## PRRT1 – Proline-rich transmembrane protein 1, Homo sapiens

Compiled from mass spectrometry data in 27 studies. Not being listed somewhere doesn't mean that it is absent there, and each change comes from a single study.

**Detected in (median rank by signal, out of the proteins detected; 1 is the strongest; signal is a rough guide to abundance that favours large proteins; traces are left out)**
cerebrospinal fluid [rank 660 of 1300 (3 studies, 180 to 820)]
temporal cortex [rank 1800 of 4800 (2 studies, 1600 to 1900)]
hippocampus [rank 2200 of 4700 (2 studies, 2100 to 2200)]
brain [rank 2000 of 3700 (2 studies, 1800 to 2300)]
perirhinal cortex [rank 2500 of 4900 (1 study)]
premotor cortex [rank 2200 of 3700 (1 study)]
CA1 region of hippocampus [rank 2600 of 5300 (1 study)]
frontal cortex [rank 2700 of 5500 (2 studies, 2600 to 2700)]
iPSC-derived dopaminergic neurons [rank 3400 of 8800 (1 study)]
substantia nigra [rank 2600 of 5000 (2 studies, 2100 to 3100)]
entorhinal cortex [rank 2600 of 4800 (1 study)]
cerebral cortex [rank 3000 of 6100 (2 studies, 2700 to 3300)]
cerebellum [rank 2400 of 3700 (1 study)]
prefrontal cortex [rank 4300 of 8500 (1 study)]
cortical organoids [rank 3600 of 6100 (1 study)]
dentate gyrus [rank 3300 of 4900 (1 study)]
white matter [rank 4700 of 6900 (1 study)]
medulloblastoma [rank 5300 of 8200 (1 study)]
medulloblastoma tumor [rank 5400 of 8300 (1 study)]
cerebral organoids [rank 5300 of 7800 (1 study)]

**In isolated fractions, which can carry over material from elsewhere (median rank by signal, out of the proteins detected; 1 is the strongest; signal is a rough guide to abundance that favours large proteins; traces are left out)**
hippocampus, extracellular vesicles [rank 120 of 870 (1 study)]
caudate nucleus, extracellular vesicles [rank 220 of 840 (1 study)]
hippocampus, lysis buffer extract [rank 1100 of 4300 (1 study)]

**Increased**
cortical organoids (IDMA medium) vs undifferentiated iPSCs [10-week cortical organoids differentiated from human induced pluripotent stem cells vs human induced pluripotent stem cells (UCLiOO017-A-1 line)]: quantified only in IDMA organoid (n=3)
Ngn2-induced neurons (18 days) vs hiPSCs [human hiPSC-derived Ngn2-induced neurons vs human hiPSCs]: quantified only in iN neurons (n=2)
day 1 vs day 0 of neuronal differentiation [H9 human embryonic stem cells differentiating into induced neurons by NGN2 induction]: 1.9-fold (n=2)
day 2 vs day 0 of neuronal differentiation [H9 human embryonic stem cells differentiating into induced neurons by NGN2 induction]: 4.7-fold (n=2)
day 4 vs day 0 of neuronal differentiation [H9 human embryonic stem cells differentiating into induced neurons by NGN2 induction]: 8.8-fold (n=2)
day 6 vs day 0 of neuronal differentiation [H9 human embryonic stem cells differentiating into induced neurons by NGN2 induction]: 14-fold (n=2); this study has 3 more such comparisons

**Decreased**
FAM134A/B/C triple knockout vs wild type [day-12 induced neurons derived from human H9 embryonic stem cells]: 1.4-fold (n=3)
FAM134A/B/C and TEX264 quadruple knockout vs wild type [day-12 induced neurons derived from human H9 embryonic stem cells]: 1.3-fold (n=3)
FAM134A/B/C, TEX264 and CCPG1 quintuple knockout vs wild type [day-12 induced neurons derived from human H9 embryonic stem cells]: 1.4-fold (n=3)
ATG12 knockout vs wild type [day-12 induced neurons derived from human H9 embryonic stem cells]: 1.4-fold (n=3)
semantic dementia vs non-demented controls [laser-microdissected grey matter of temporal cortex from human post-mortem brain]: 1.6-fold (n=22)

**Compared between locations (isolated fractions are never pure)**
isolated cerebral vessels vs bulk cortical tissue [cortical brain tissue of healthy adult humans]: 7.6-fold lower (n=4)